Title: Mus musculus Tceal6 (Transcription elongation factor A (SII)-like 6) [Q9DB24]

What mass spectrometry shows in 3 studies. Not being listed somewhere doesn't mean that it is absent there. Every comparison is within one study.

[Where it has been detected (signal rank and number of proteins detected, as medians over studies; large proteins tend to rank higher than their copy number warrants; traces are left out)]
- thalamus | no. 3200 of 8800 (1 study)
- cerebellum | no. 3600 of 6900 (1 study)

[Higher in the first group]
- pexidartinib (PLX3397) microglia depletion vs untreated control, in cerebrospinal fluid of 3-month-old C57BL/6J mice: 1.8x (n=9)